Cavin4 – Caveolae-associated protein 4, Rattus norvegicus

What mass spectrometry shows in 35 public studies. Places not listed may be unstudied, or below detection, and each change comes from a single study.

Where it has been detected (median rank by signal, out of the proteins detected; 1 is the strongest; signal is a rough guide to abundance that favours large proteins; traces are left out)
* left ventricle: #430 of 5400 (1 study)
* heart ventricle: #320 of 2100 (1 study)
* right ventricle: #420 of 3200 (2 studies, 370 to 480)
* right atrium: #670 of 5700 (1 study)
* left atrium: #720 of 5600 (1 study)
* heart: #470 of 2100 (14 studies, middle half 410 to 580)
* heart left ventricle: #590 of 3300 (5 studies, 370 to 1100)
* skeletal muscle: #710 of 2600 (2 studies, 440 to 980)
* muscle: #540 of 1400 (1 study)
* atrial cardiomyocytes: #1000 of 4400 (1 study)
* cardiomyocytes: #1100 of 3500 (4 studies, 540 to 1300)
* plantaris muscle: #650 of 1100 (1 study)
* cardiomyocyte-neuron co-culture: #1700 of 2500 (1 study)

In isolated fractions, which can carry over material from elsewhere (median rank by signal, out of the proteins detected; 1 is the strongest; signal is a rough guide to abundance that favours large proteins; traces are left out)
* right ventricle, mitochondria: #680 of 2500 (1 study)
* L6 myoblasts, membranes: #1100 of 6200 (1 study)

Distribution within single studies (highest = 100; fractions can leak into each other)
* left ventricle 100, right ventricle 90, right atrium 44, left atrium 39
* heart 100, skeletal muscle 71
* skeletal muscle 100

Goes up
* membrane-enriched fraction of rat L6 myoblast cell line differentiated into myotubes; 1 day of differentiation vs undifferentiated myoblasts: 1.5x (n=3)
* membrane-enriched fraction of rat L6 myoblast cell line differentiated into myotubes; 3 days of differentiation vs undifferentiated myoblasts: 2x (n=3)
* membrane-enriched fraction of rat L6 myoblast cell line differentiated into myotubes; 7-day myotubes vs undifferentiated myoblasts: 3.1x (n=3)

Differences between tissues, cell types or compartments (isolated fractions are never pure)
* Rattus norvegicus; cardiac fibroblasts vs cardiomyocytes: 40x lower (n=3)
* femoral bone tissue of rats; defect callus with scaffold vs contralateral bone, diabetic rats, 21 days: 1.5x higher (n=4)
* heart tissue of rats; left atrium vs left ventricle: 2.4x lower (n=3)
* Rattus norvegicus; skeletal muscle vs liver, both fresh frozen: quantified only in muscle frozen (n=4)
* heart tissue of rats; right atrium vs right ventricle: 1.9x lower (n=3)
* Rattus norvegicus; leg muscle vs kidney: quantified only in leg muscle (n=4)

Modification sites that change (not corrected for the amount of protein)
* S257 phosphorylation (B1PRL5): differentiated rat L6 myotubes; TPA vs untreated: 12x higher (n=3)
* S257 phosphorylation (B1PRL5): differentiated rat L6 myotubes; hyperosmotic stress vs untreated: 6.7x higher (n=3)
* T334 phosphorylation (B1PRL5): differentiated rat L6 myotubes; hyperosmotic stress vs untreated: 1.5x higher (n=3)